Title: ges-1 Gut esterase 1 in Caenorhabditis elegans [Q04457]

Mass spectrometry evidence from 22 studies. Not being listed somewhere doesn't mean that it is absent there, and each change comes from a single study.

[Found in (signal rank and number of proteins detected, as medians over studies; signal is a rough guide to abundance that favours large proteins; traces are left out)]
intestine  rank 790 of 2100 (1 study)
young adult  rank 1200 of 4900 (1 study)
larva  rank 1200 of 3300 (1 study)
whole animal  rank 1600 of 4700 (4 studies, 860 to 2300)
dauer larva  rank 1400 of 3100 (1 study)
whole organism  rank 1900 of 4500 (5 studies, 1800 to 2200)
whole body  rank 2100 of 5100 (8 studies, middle half 1100 to 2700)
L4 larva  rank 2800 of 6000 (1 study)

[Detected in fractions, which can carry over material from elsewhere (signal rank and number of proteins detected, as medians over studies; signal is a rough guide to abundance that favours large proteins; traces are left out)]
whole-animal lysate, soluble fraction  rank 510 of 4000 (1 study)
L4 larva, mitochondria  rank 1200 of 5900 (1 study)

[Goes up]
daf-2(e1370) vs wild type, both at day 15 of adulthood [whole adult C. elegans worms]: 2.1× (n=4)

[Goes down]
day 15 vs day 1 of adulthood, wild type [whole adult C. elegans worms]: 3.3× (n=4)
ncl-1 RNAi vs control RNAi at adult day 12 [whole adult Caenorhabditis elegans worms fed E. coli HT115]: 1.5× (n=5)
200 µg/mL silica nanoparticles vs water mock control [whole 4-day-old adult Caenorhabditis elegans EG1285 unc-47p::GFP GABAergic reporter worms]: 1.9× (n=6)

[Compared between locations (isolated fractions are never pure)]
gonad vs intestine, single-worm tissue [Caenorhabditis elegans]: 9.6× lower (n=6)
gonad vs intestine, tissue pooled from five worms [Caenorhabditis elegans]: 21× lower (n=4)